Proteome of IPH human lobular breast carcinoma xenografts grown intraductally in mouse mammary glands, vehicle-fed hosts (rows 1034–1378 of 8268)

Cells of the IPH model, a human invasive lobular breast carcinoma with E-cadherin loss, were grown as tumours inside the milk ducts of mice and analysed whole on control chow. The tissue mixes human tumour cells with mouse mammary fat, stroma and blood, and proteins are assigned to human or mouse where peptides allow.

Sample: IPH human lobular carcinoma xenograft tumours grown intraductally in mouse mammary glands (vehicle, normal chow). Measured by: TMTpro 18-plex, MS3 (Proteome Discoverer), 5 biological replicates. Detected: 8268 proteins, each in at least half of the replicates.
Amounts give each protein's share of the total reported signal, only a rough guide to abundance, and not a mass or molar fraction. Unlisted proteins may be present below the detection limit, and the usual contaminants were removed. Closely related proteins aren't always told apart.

rank,gene,protein_name,matched_species,abundance (%)
1034,APOL2,Apolipoprotein L2,Homo sapiens,0.025
1035,ALDH6A1,"Methylmalonate-semialdehyde/malonate-semialdehyde dehydrogenase [acylating], mitochondrial",Homo sapiens,0.025
1036,SART3,"Spliceosome associated factor 3, U4/U6 recycling protein",Homo sapiens,0.025
1037,XRN2,5'-3' exoribonuclease 2,Homo sapiens,0.025
1038,CMBL,Carboxymethylenebutenolidase homolog,Homo sapiens,0.025
1039,NIPBL,Nipped-B-like protein,Homo sapiens,0.025
1040,MRPS7,Small ribosomal subunit protein uS7m,Homo sapiens,0.025
1041,Pdcd10,Programmed cell death protein 10,Mus musculus,0.025
1042,Calu,Calumenin,Mus musculus,0.025
1043,SAMD9,Sterile alpha motif domain-containing protein 9,Homo sapiens,0.025
1044,MAN2B1,Lysosomal alpha-mannosidase,Homo sapiens,0.025
1045,POLR2B,DNA-directed RNA polymerase II subunit RPB2,Homo sapiens,0.025
1046,SYPL1,Synaptophysin-like protein 1,Homo sapiens,0.025
1047,EIF4G1,Eukaryotic translation initiation factor 4 gamma 1,Homo sapiens,0.025
1048,GGH,Gamma-glutamyl hydrolase,Homo sapiens,0.025
1049,LMAN1,Protein ERGIC-53,Homo sapiens,0.025
1050,SLC27A3,Long-chain fatty acid transport protein 3,Homo sapiens,0.025
1051,HDGFL2,Hepatoma-derived growth factor-related protein 2,Homo sapiens,0.025
1052,EIF3M,Eukaryotic translation initiation factor 3 subunit M,Homo sapiens,0.025
1053,ARFGEF1,Brefeldin A-inhibited guanine nucleotide-exchange protein 1,Homo sapiens,0.025
1054,BCAP29,B-cell receptor-associated protein 29,Homo sapiens,0.025
1055,HEBP1,Heme-binding protein 1,Homo sapiens,0.025
1056,Prdx2,Peroxiredoxin-2,Mus musculus,0.025
1057,GOLGA1,Golgin subfamily A member 1,Homo sapiens,0.025
1058,GALNT6,Polypeptide N-acetylgalactosaminyltransferase 6,Homo sapiens,0.025
1059,S100P,Protein S100-P,Homo sapiens,0.024
1060,NEMF,Ribosome quality control complex subunit NEMF,Homo sapiens,0.024
1061,CAMK2D,Calcium/calmodulin-dependent protein kinase type II subunit delta,Homo sapiens,0.024
1062,Cab39,Calcium-binding protein 39,Mus musculus,0.024
1063,RPL30,Large ribosomal subunit protein eL30,Homo sapiens,0.024
1064,Tnks1bp1,182 kDa tankyrase-1-binding protein,Mus musculus,0.024
1065,COQ3,"Ubiquinone biosynthesis O-methyltransferase, mitochondrial",Homo sapiens,0.024
1066,NRDC,Nardilysin,Homo sapiens,0.024
1067,Gstm2,Glutathione S-transferase Mu 2,Mus musculus,0.024
1068,ARFGAP1,ADP-ribosylation factor GTPase-activating protein 1,Homo sapiens,0.024
1069,Steap3,Metalloreductase STEAP3,Mus musculus,0.024
1070,KIAA1217,Sickle tail protein homolog,Homo sapiens,0.024
1071,DNAJC13,DnaJ homolog subfamily C member 13,Homo sapiens,0.024
1072,SAE1,SUMO-activating enzyme subunit 1,Homo sapiens,0.024
1073,AP2M1,AP-2 complex subunit mu,Homo sapiens,0.024
1074,ZC3H14,Zinc finger CCCH domain-containing protein 14,Homo sapiens,0.024
1075,FKBP15,FK506-binding protein 15,Homo sapiens,0.024
1076,TUBA1A,Tubulin alpha-1A chain,Homo sapiens,0.024
1077,CGN,Cingulin,Homo sapiens,0.024
1078,Txn,Thioredoxin,Mus musculus,0.024
1079,Numa1,Nuclear mitotic apparatus protein 1,Mus musculus,0.024
1080,Atic,Bifunctional purine biosynthesis protein ATIC,Mus musculus,0.024
1081,NARS1,"Asparagine--tRNA ligase, cytoplasmic",Homo sapiens,0.024
1082,TMCO1,Calcium load-activated calcium channel,Homo sapiens,0.024
1083,MCM5,DNA replication licensing factor MCM5,Homo sapiens,0.024
1084,HSPA4L,Heat shock 70 kDa protein 4L,Homo sapiens,0.024
1085,CRNKL1,Crooked neck-like protein 1,Homo sapiens,0.024
1086,Tgm2,Protein-glutamine gamma-glutamyltransferase 2,Mus musculus,0.024
1087,DDT,D-dopachrome decarboxylase,Homo sapiens,0.024
1088,PAK1,Serine/threonine-protein kinase PAK 1,Homo sapiens,0.024
1089,CANT1,Soluble calcium-activated nucleotidase 1,Homo sapiens,0.024
1090,PHYH,"Phytanoyl-CoA dioxygenase, peroxisomal",Homo sapiens,0.024
1091,DENR,Density-regulated protein,Homo sapiens,0.024
1092,COPS2,COP9 signalosome complex subunit 2,Homo sapiens,0.024
1093,USP47,Ubiquitin carboxyl-terminal hydrolase 47,Homo sapiens,0.024
1094,SLC16A3,Monocarboxylate transporter 4,Homo sapiens,0.024
1095,Gpi,Glucose-6-phosphate isomerase,Mus musculus,0.024
1096,UAP1L1,UDP-N-acetylhexosamine pyrophosphorylase-like protein 1,Homo sapiens,0.024
1097,ADD3,Gamma-adducin,Homo sapiens,0.024
1098,ASS1,Argininosuccinate synthase,Homo sapiens,0.024
1099,CACNA2D2,Voltage-dependent calcium channel subunit alpha-2/delta-2,Homo sapiens,0.024
1100,LUC7L2,Putative RNA-binding protein Luc7-like 2,Homo sapiens,0.024
1101,CYB5R3,NADH-cytochrome b5 reductase 3,Homo sapiens,0.024
1102,UMPS,Uridine 5'-monophosphate synthase,Homo sapiens,0.024
1103,Hspg2,Basement membrane-specific heparan sulfate proteoglycan core protein,Mus musculus,0.024
1104,DBT,"Lipoamide acyltransferase component of branched-chain alpha-keto acid dehydrogenase complex, mitochondrial",Homo sapiens,0.024
1105,SLC38A10,Solute carrier family 38 member 10,Homo sapiens,0.024
1106,GOPC,Golgi-associated PDZ and coiled-coil motif-containing protein,Homo sapiens,0.024
1107,LMNB1,Lamin-B1,Homo sapiens,0.024
1108,Mylk,"Myosin light chain kinase, smooth muscle",Mus musculus,0.024
1109,Mtdh,Protein LYRIC,Mus musculus,0.024
1110,Esd,S-formylglutathione hydrolase,Mus musculus,0.024
1111,PGRMC2,Membrane-associated progesterone receptor component 2,Homo sapiens,0.024
1112,Cfi,Complement factor I,Mus musculus,0.024
1113,PAF1,RNA polymerase II-associated factor 1 homolog,Homo sapiens,0.024
1114,Ctsz,Cathepsin Z,Mus musculus,0.024
1115,RPL22,Large ribosomal subunit protein eL22,Homo sapiens,0.024
1116,PDAP1,28 kDa heat- and acid-stable phosphoprotein,Homo sapiens,0.024
1117,FAM136A,Protein FAM136A,Homo sapiens,0.024
1118,TMED5,Transmembrane emp24 domain-containing protein 5,Homo sapiens,0.024
1119,SPTLC2,Serine palmitoyltransferase 2,Homo sapiens,0.024
1120,Psma1,Proteasome subunit alpha type-1,Mus musculus,0.024
1121,RPS6KA5,Ribosomal protein S6 kinase alpha-5,Homo sapiens,0.024
1122,PUS7,Pseudouridylate synthase 7 homolog,Homo sapiens,0.024
1123,BTF3L4,Transcription factor BTF3 homolog 4,Homo sapiens,0.024
1124,TRIM3,Tripartite motif-containing protein 3,Homo sapiens,0.024
1125,RABGAP1,Rab GTPase-activating protein 1,Homo sapiens,0.023
1126,CIAPIN1,Anamorsin,Homo sapiens,0.023
1127,CUL1,Cullin-1,Homo sapiens,0.023
1128,VAMP7,Vesicle-associated membrane protein 7,Homo sapiens,0.023
1129,Niban1,Protein Niban 1,Mus musculus,0.023
1130,MTREX,Exosome RNA helicase MTR4,Homo sapiens,0.023
1131,ANXA4,Annexin A4,Homo sapiens,0.023
1132,SPRYD4,SPRY domain-containing protein 4,Homo sapiens,0.023
1133,SREK1,Splicing regulatory glutamine/lysine-rich protein 1,Homo sapiens,0.023
1134,CLMN,Calmin,Homo sapiens,0.023
1135,PMPCB,Mitochondrial-processing peptidase subunit beta,Homo sapiens,0.023
1136,UBR5,E3 ubiquitin-protein ligase UBR5,Homo sapiens,0.023
1137,GOLGA5,Golgin subfamily A member 5,Homo sapiens,0.023
1138,Stab1,Stabilin-1,Mus musculus,0.023
1139,LMAN2,Vesicular integral-membrane protein VIP36,Homo sapiens,0.023
1140,SLIRP,"SRA stem-loop-interacting RNA-binding protein, mitochondrial",Homo sapiens,0.023
1141,Hspe1,"10 kDa heat shock protein, mitochondrial",Mus musculus,0.023
1142,GSDMD,Gasdermin-D,Homo sapiens,0.023
1143,ANKRD28,Serine/threonine-protein phosphatase 6 regulatory ankyrin repeat subunit A,Homo sapiens,0.023
1144,DLST,"Dihydrolipoyllysine-residue succinyltransferase component of 2-oxoglutarate dehydrogenase complex, mitochondrial",Homo sapiens,0.023
1145,Atp1b1,Sodium/potassium-transporting ATPase subunit beta-1,Mus musculus,0.023
1146,EIF2B3,Translation initiation factor eIF2B subunit gamma,Homo sapiens,0.023
1147,RAD50,DNA repair protein RAD50,Homo sapiens,0.023
1148,MOCS3,Adenylyltransferase and sulfurtransferase MOCS3,Homo sapiens,0.023
1149,SRSF9,Serine/arginine-rich splicing factor 9,Homo sapiens,0.023
1150,Col15a1,Collagen alpha-1(XV) chain,Mus musculus,0.023
1151,SCYL1,N-terminal kinase-like protein,Homo sapiens,0.023
1152,Nefl,Neurofilament light polypeptide,Mus musculus,0.023
1153,CAPZA2,F-actin-capping protein subunit alpha-2,Homo sapiens,0.023
1154,TMED7,Transmembrane emp24 domain-containing protein 7,Homo sapiens,0.023
1155,Washc2,WASH complex subunit 2,Mus musculus,0.023
1156,YME1L1,ATP-dependent zinc metalloprotease YME1L1,Homo sapiens,0.023
1157,TRAP1,"Heat shock protein 75 kDa, mitochondrial",Homo sapiens,0.023
1158,GBP1,Guanylate-binding protein 1,Homo sapiens,0.023
1159,PSMD14,26S proteasome non-ATPase regulatory subunit 14,Homo sapiens,0.023
1160,RBM8A,RNA-binding protein 8A,Homo sapiens,0.023
1161,Asah1,Acid ceramidase,Mus musculus,0.023
1162,STAU1,Double-stranded RNA-binding protein Staufen homolog 1,Homo sapiens,0.023
1163,PGRMC1,Membrane-associated progesterone receptor component 1,Homo sapiens,0.023
1164,PSMC1,26S proteasome regulatory subunit 4,Homo sapiens,0.023
1165,NANS,N-acetylneuraminate-9-phosphate synthase,Homo sapiens,0.023
1166,LAMTOR5,Ragulator complex protein LAMTOR5,Homo sapiens,0.023
1167,SDSL,Serine dehydratase-like,Homo sapiens,0.023
1168,CYCS,Cytochrome c,Homo sapiens,0.023
1169,VWA8,von Willebrand factor A domain-containing protein 8,Homo sapiens,0.023
1170,Pkm,Pyruvate kinase PKM,Mus musculus,0.023
1171,ECHS1,"Enoyl-CoA hydratase, mitochondrial",Homo sapiens,0.023
1172,Etfb,Electron transfer flavoprotein subunit beta,Mus musculus,0.023
1173,IPO9,Importin-9,Homo sapiens,0.023
1174,Prdx3,"Thioredoxin-dependent peroxide reductase, mitochondrial",Mus musculus,0.023
1175,Ogn,Mimecan,Mus musculus,0.023
1176,Lamb2,Laminin subunit beta-2,Mus musculus,0.023
1177,Atox1,Copper transport protein ATOX1,Mus musculus,0.023
1178,DNPEP,Aspartyl aminopeptidase,Homo sapiens,0.023
1179,BLVRA,Biliverdin reductase A,Homo sapiens,0.023
1180,CHERP,Calcium homeostasis endoplasmic reticulum protein,Homo sapiens,0.023
1181,HIP1R,Huntingtin-interacting protein 1-related protein,Homo sapiens,0.023
1182,ANP32B,Acidic leucine-rich nuclear phosphoprotein 32 family member B,Homo sapiens,0.023
1183,CTTN,Src substrate cortactin,Homo sapiens,0.023
1184,TBL2,Transducin beta-like protein 2,Homo sapiens,0.023
1185,ERH,Enhancer of rudimentary homolog,Homo sapiens,0.023
1186,SEC62,Translocation protein SEC62,Homo sapiens,0.023
1187,Hexb,Beta-hexosaminidase subunit beta,Mus musculus,0.022
1188,Stam,Signal transducing adapter molecule 1,Mus musculus,0.022
1189,TMEM109,Voltage-gated monoatomic cation channel TMEM109,Homo sapiens,0.022
1190,ACSS2,"Acetyl-coenzyme A synthetase, cytoplasmic",Homo sapiens,0.022
1191,Tpm1,Tropomyosin alpha-1 chain,Mus musculus,0.022
1192,PPP4C,Serine/threonine-protein phosphatase 4 catalytic subunit,Homo sapiens,0.022
1193,CSK,Tyrosine-protein kinase CSK,Homo sapiens,0.022
1194,Atp8a1,Phospholipid-transporting ATPase IA,Mus musculus,0.022
1195,RAB3D,Ras-related protein Rab-3D,Homo sapiens,0.022
1196,PECAM1,Platelet endothelial cell adhesion molecule,Homo sapiens,0.022
1197,SMC2,Structural maintenance of chromosomes protein 2,Homo sapiens,0.022
1198,ABHD16A,Phosphatidylserine lipase ABHD16A,Homo sapiens,0.022
1199,NAA10,N-alpha-acetyltransferase 10,Homo sapiens,0.022
1200,ITPR2,"Inositol 1,4,5-trisphosphate-gated calcium channel ITPR2",Homo sapiens,0.022
1201,JUP,Junction plakoglobin,Homo sapiens,0.022
1202,CSNK2A1,Casein kinase II subunit alpha,Homo sapiens,0.022
1203,YKT6,Synaptobrevin homolog YKT6,Homo sapiens,0.022
1204,CKMT1A,"Creatine kinase U-type, mitochondrial",Homo sapiens,0.022
1205,ASRGL1,Isoaspartyl peptidase/L-asparaginase,Homo sapiens,0.022
1206,ADH5,Alcohol dehydrogenase class-3,Homo sapiens,0.022
1207,ZNF638,Zinc finger protein 638,Homo sapiens,0.022
1208,DAG1,Dystroglycan 1,Homo sapiens,0.022
1209,NME1,Nucleoside diphosphate kinase A,Homo sapiens,0.022
1210,THOC2,THO complex subunit 2,Homo sapiens,0.022
1211,Gba1,Lysosomal acid glucosylceramidase,Mus musculus,0.022
1212,C17orf75,Protein Njmu-R1,Homo sapiens,0.022
1213,Acsf2,"Medium-chain acyl-CoA ligase ACSF2, mitochondrial",Mus musculus,0.022
1214,FAM98A,Protein FAM98A,Homo sapiens,0.022
1215,SERPINA1,Alpha-1-antitrypsin,Homo sapiens,0.022
1216,BCLAF1,Bcl-2-associated transcription factor 1,Homo sapiens,0.022
1217,UBE2I,SUMO-conjugating enzyme UBC9,Homo sapiens,0.022
1218,IST1,IST1 homolog,Homo sapiens,0.022
1219,RAB3GAP1,Rab3 GTPase-activating protein catalytic subunit,Homo sapiens,0.022
1220,HSPA14,Heat shock 70 kDa protein 14,Homo sapiens,0.022
1221,PHF6,PHD finger protein 6,Homo sapiens,0.022
1222,IPO5,Importin-5,Homo sapiens,0.022
1223,HNRNPDL,Heterogeneous nuclear ribonucleoprotein D-like,Homo sapiens,0.022
1224,AGPS,"Alkyldihydroxyacetonephosphate synthase, peroxisomal",Homo sapiens,0.022
1225,USP11,Ubiquitin carboxyl-terminal hydrolase 11,Homo sapiens,0.022
1226,ZNF185,Zinc finger protein 185,Homo sapiens,0.022
1227,ERAP1,Endoplasmic reticulum aminopeptidase 1,Homo sapiens,0.022
1228,COG3,Conserved oligomeric Golgi complex subunit 3,Homo sapiens,0.022
1229,Ptpn11,Tyrosine-protein phosphatase non-receptor type 11,Mus musculus,0.022
1230,FAM50A,Protein FAM50A,Homo sapiens,0.022
1231,PPP6R3,Serine/threonine-protein phosphatase 6 regulatory subunit 3,Homo sapiens,0.022
1232,Eef2,Elongation factor 2,Mus musculus,0.022
1233,STAU2,Double-stranded RNA-binding protein Staufen homolog 2,Homo sapiens,0.022
1234,GYS1,"Glycogen [starch] synthase, muscle",Homo sapiens,0.022
1235,CA2,Carbonic anhydrase 2,Homo sapiens,0.022
1236,WDR44,WD repeat-containing protein 44,Homo sapiens,0.022
1237,Ephx2,Bifunctional epoxide hydrolase 2,Mus musculus,0.022
1238,PSMD5,26S proteasome non-ATPase regulatory subunit 5,Homo sapiens,0.022
1239,Thop1,Thimet oligopeptidase,Mus musculus,0.022
1240,API5,Apoptosis inhibitor 5,Homo sapiens,0.022
1241,OGDH,2-oxoglutarate dehydrogenase complex component E1,Homo sapiens,0.022
1242,Pitrm1,"Presequence protease, mitochondrial",Mus musculus,0.022
1243,NELFB,Negative elongation factor B,Homo sapiens,0.022
1244,LLGL2,LLGL scribble cell polarity complex component 2,Homo sapiens,0.022
1245,UBE4A,Ubiquitin conjugation factor E4 A,Homo sapiens,0.022
1246,SIPA1L3,Signal-induced proliferation-associated 1-like protein 3,Homo sapiens,0.022
1247,Gpx3,Glutathione peroxidase 3,Mus musculus,0.022
1248,PSMD13,26S proteasome non-ATPase regulatory subunit 13,Homo sapiens,0.022
1249,HDAC6,Protein deacetylase HDAC6,Homo sapiens,0.022
1250,DGAT1,Diacylglycerol O-acyltransferase 1,Homo sapiens,0.022
1251,Clic1,Chloride intracellular channel protein 1,Mus musculus,0.022
1252,CNOT9,CCR4-NOT transcription complex subunit 9,Homo sapiens,0.022
1253,Gstp1,Glutathione S-transferase P 1,Mus musculus,0.022
1254,Hspd1,"60 kDa heat shock protein, mitochondrial",Mus musculus,0.022
1255,ERLEC1,Endoplasmic reticulum lectin 1,Homo sapiens,0.022
1256,Ncl,Nucleolin,Mus musculus,0.022
1257,EPCAM,Epithelial cell adhesion molecule,Homo sapiens,0.022
1258,Pnpla2,Patatin-like phospholipase domain-containing protein 2,Mus musculus,0.022
1259,FIP1L1,Pre-mRNA 3'-end-processing factor FIP1,Homo sapiens,0.022
1260,MARCKSL1,MARCKS-related protein,Homo sapiens,0.022
1261,OGFR,Opioid growth factor receptor,Homo sapiens,0.022
1262,CHAMP1,Chromosome alignment-maintaining phosphoprotein 1,Homo sapiens,0.022
1263,NONO,Non-POU domain-containing octamer-binding protein,Homo sapiens,0.022
1264,PPP1R2,Protein phosphatase inhibitor 2,Homo sapiens,0.022
1265,GPC4,Glypican-4,Homo sapiens,0.022
1266,NT5DC1,5'-nucleotidase domain-containing protein 1,Homo sapiens,0.022
1267,LSS,Lanosterol synthase,Homo sapiens,0.022
1268,SOD2,"Superoxide dismutase [Mn], mitochondrial",Homo sapiens,0.022
1269,PFKM,"ATP-dependent 6-phosphofructokinase, muscle type",Homo sapiens,0.022
1270,SUCLA2,"Succinate--CoA ligase [ADP-forming] subunit beta, mitochondrial",Homo sapiens,0.022
1271,Serping1,Plasma protease C1 inhibitor,Mus musculus,0.022
1272,ATP6AP1,V-type proton ATPase subunit S1,Homo sapiens,0.021
1273,TRAPPC3,Trafficking protein particle complex subunit 3,Homo sapiens,0.021
1274,APEH,Acylamino-acid-releasing enzyme,Homo sapiens,0.021
1275,SUB1,Activated RNA polymerase II transcriptional coactivator p15,Homo sapiens,0.021
1276,SLC25A6,ADP/ATP translocase 3,Homo sapiens,0.021
1277,Plvap,Plasmalemma vesicle-associated protein,Mus musculus,0.021
1278,WFS1,Wolframin,Homo sapiens,0.021
1279,CCAR2,Cell cycle and apoptosis regulator protein 2,Homo sapiens,0.021
1280,Serpinf1,Pigment epithelium-derived factor,Mus musculus,0.021
1281,NDUFA9,"NADH dehydrogenase [ubiquinone] 1 alpha subcomplex subunit 9, mitochondrial",Homo sapiens,0.021
1282,STAT2,Signal transducer and activator of transcription 2,Homo sapiens,0.021
1283,HNRNPU,Heterogeneous nuclear ribonucleoprotein U,Homo sapiens,0.021
1284,UBE2L3,Ubiquitin-conjugating enzyme E2 L3,Homo sapiens,0.021
1285,Cpt2,"Carnitine O-palmitoyltransferase 2, mitochondrial",Mus musculus,0.021
1286,Hmgn5,High mobility group nucleosome-binding domain-containing protein 5,Mus musculus,0.021
1287,LYPLA1,Acyl-protein thioesterase 1,Homo sapiens,0.021
1288,Rplp2,Large ribosomal subunit protein P2,Mus musculus,0.021
1289,Cops4,COP9 signalosome complex subunit 4,Mus musculus,0.021
1290,ZC3HAV1,Zinc finger CCCH-type antiviral protein 1,Homo sapiens,0.021
1291,AKR1B10,Aldo-keto reductase family 1 member B10,Homo sapiens,0.021
1292,GBP2,Guanylate-binding protein 2,Homo sapiens,0.021
1293,NEK9,Serine/threonine-protein kinase Nek9,Homo sapiens,0.021
1294,HNRNPH3,Heterogeneous nuclear ribonucleoprotein H3,Homo sapiens,0.021
1295,MAOA,Amine oxidase [flavin-containing] A,Homo sapiens,0.021
1296,IDH3B,"Isocitrate dehydrogenase [NAD] subunit beta, mitochondrial",Homo sapiens,0.021
1297,CCDC124,Coiled-coil domain-containing protein 124,Homo sapiens,0.021
1298,SSH3,Protein phosphatase Slingshot homolog 3,Homo sapiens,0.021
1299,Ppt1,Palmitoyl-protein thioesterase 1,Mus musculus,0.021
1300,ECHDC1,Ethylmalonyl-CoA decarboxylase,Homo sapiens,0.021
1301,SNRPB,Small nuclear ribonucleoprotein-associated proteins B and B',Homo sapiens,0.021
1302,RTN4IP1,"NAD(P)H oxidoreductase RTN4IP1, mitochondrial",Homo sapiens,0.021
1303,Acadm,"Medium-chain specific acyl-CoA dehydrogenase, mitochondrial",Mus musculus,0.021
1304,TCAF1,TRPM8 channel-associated factor 1,Homo sapiens,0.021
1305,GBF1,Golgi-specific brefeldin A-resistance guanine nucleotide exchange factor 1,Homo sapiens,0.021
1306,Rtn4,Reticulon-4,Mus musculus,0.021
1307,NAA15,"N-alpha-acetyltransferase 15, NatA auxiliary subunit",Homo sapiens,0.021
1308,Hnrnpc,Heterogeneous nuclear ribonucleoproteins C1/C2,Mus musculus,0.021
1309,SART1,U4/U6.U5 tri-snRNP-associated protein 1,Homo sapiens,0.021
1310,SNX1,Sorting nexin-1,Homo sapiens,0.021
1311,Hnrnpu,Heterogeneous nuclear ribonucleoprotein U,Mus musculus,0.021
1312,PIGS,GPI-anchor transamidase component PIGS,Homo sapiens,0.021
1313,Hal,Histidine ammonia-lyase,Mus musculus,0.021
1314,TBC1D15,TBC1 domain family member 15,Homo sapiens,0.021
1315,ITGB6,Integrin beta-6,Homo sapiens,0.021
1316,MAP2K2,Dual specificity mitogen-activated protein kinase kinase 2,Homo sapiens,0.021
1317,PIN1,Peptidyl-prolyl cis-trans isomerase NIMA-interacting 1,Homo sapiens,0.021
1318,SNF8,Vacuolar-sorting protein SNF8,Homo sapiens,0.021
1319,DIAPH1,Protein diaphanous homolog 1,Homo sapiens,0.021
1320,BLVRB,Flavin reductase (NADPH),Homo sapiens,0.021
1321,FKBP10,Peptidyl-prolyl cis-trans isomerase FKBP10,Homo sapiens,0.021
1322,MACROH2A1,Core histone macro-H2A.1,Homo sapiens,0.021
1323,ELP1,Elongator complex protein 1,Homo sapiens,0.021
1324,Pls3,Plastin-3,Mus musculus,0.021
1325,CSNK2B,Casein kinase II subunit beta,Homo sapiens,0.021
1326,Ftl1,Ferritin light chain 1,Mus musculus,0.021
1327,TATDN1,Deoxyribonuclease TATDN1,Homo sapiens,0.021
1328,PTMS,Parathymosin,Homo sapiens,0.021
1329,SRA1,Steroid receptor RNA activator 1,Homo sapiens,0.021
1330,UBE2M,NEDD8-conjugating enzyme Ubc12,Homo sapiens,0.021
1331,EMC1,ER membrane protein complex subunit 1,Homo sapiens,0.021
1332,RAC1,Ras-related C3 botulinum toxin substrate 1,Homo sapiens,0.021
1333,SERPINB6,Serpin B6,Homo sapiens,0.021
1334,TIMM13,Mitochondrial import inner membrane translocase subunit Tim13,Homo sapiens,0.021
1335,ALDH5A1,"Succinate-semialdehyde dehydrogenase, mitochondrial",Homo sapiens,0.021
1336,CADPS2,Calcium-dependent secretion activator 2,Homo sapiens,0.021
1337,PIGT,GPI-anchor transamidase component PIGT,Homo sapiens,0.021
1338,ISOC1,Isochorismatase domain-containing protein 1,Homo sapiens,0.021
1339,Lamb1,Laminin subunit beta-1,Mus musculus,0.021
1340,DLAT,"Dihydrolipoyllysine-residue acetyltransferase component of pyruvate dehydrogenase complex, mitochondrial",Homo sapiens,0.021
1341,ITGAE,Integrin alpha-E,Homo sapiens,0.021
1342,PANK4,4'-phosphopantetheine phosphatase,Homo sapiens,0.021
1343,XRCC1,DNA repair protein XRCC1,Homo sapiens,0.021
1344,SRP9,Signal recognition particle 9 kDa protein,Homo sapiens,0.021
1345,GPR108,Protein GPR108,Homo sapiens,0.021
1346,Gpx4,Phospholipid hydroperoxide glutathione peroxidase GPX4,Mus musculus,0.021
1347,APOBR,Apolipoprotein B receptor,Homo sapiens,0.021
1348,Sptbn1,"Spectrin beta chain, non-erythrocytic 1",Mus musculus,0.021
1349,Drg1,Developmentally-regulated GTP-binding protein 1,Mus musculus,0.02
1350,CAB39L,Calcium-binding protein 39-like,Homo sapiens,0.02
1351,NPC2,NPC intracellular cholesterol transporter 2,Homo sapiens,0.02
1352,ZCCHC8,Zinc finger CCHC domain-containing protein 8,Homo sapiens,0.02
1353,ANK3,Ankyrin-3,Homo sapiens,0.02
1354,AHSA1,Activator of 90 kDa heat shock protein ATPase homolog 1,Homo sapiens,0.02
1355,SAFB,Scaffold attachment factor B1,Homo sapiens,0.02
1356,NUCKS1,Nuclear ubiquitous casein and cyclin-dependent kinase substrate 1,Homo sapiens,0.02
1357,Pc,"Pyruvate carboxylase, mitochondrial",Mus musculus,0.02
1358,SLC25A24,Mitochondrial adenyl nucleotide antiporter SLC25A24,Homo sapiens,0.02
1359,RRM2B,Ribonucleoside-diphosphate reductase subunit M2 B,Homo sapiens,0.02
1360,YWHAH,14-3-3 protein eta,Homo sapiens,0.02
1361,Rpn1,Dolichyl-diphosphooligosaccharide--protein glycosyltransferase subunit 1,Mus musculus,0.02
1362,ABCD3,ATP-binding cassette sub-family D member 3,Homo sapiens,0.02
1363,TUBA4A,Tubulin alpha-4A chain,Homo sapiens,0.02
1364,TRPS1,Zinc finger transcription factor Trps1,Homo sapiens,0.02
1365,TM9SF4,Transmembrane 9 superfamily member 4,Homo sapiens,0.02
1366,STRBP,Spermatid perinuclear RNA-binding protein,Homo sapiens,0.02
1367,Clec3b,Tetranectin,Mus musculus,0.02
1368,LPCAT3,Lysophospholipid acyltransferase 5,Homo sapiens,0.02
1369,BAG1,BAG family molecular chaperone regulator 1,Homo sapiens,0.02
1370,Cyp2f2,Cytochrome P450 2F2,Mus musculus,0.02
1371,SYMPK,Symplekin,Homo sapiens,0.02
1372,Enpep,Glutamyl aminopeptidase,Mus musculus,0.02
1373,DNAJB6,DnaJ homolog subfamily B member 6,Homo sapiens,0.02
1374,TSFM,"Elongation factor Ts, mitochondrial",Homo sapiens,0.02
1375,NUP205,Nuclear pore complex protein Nup205,Homo sapiens,0.02
1376,DYNLL1,"Dynein light chain 1, cytoplasmic",Homo sapiens,0.02
1377,SRRM1,Serine/arginine repetitive matrix protein 1,Homo sapiens,0.02
1378,NFU1,"NFU1 iron-sulfur cluster scaffold homolog, mitochondrial",Homo sapiens,0.02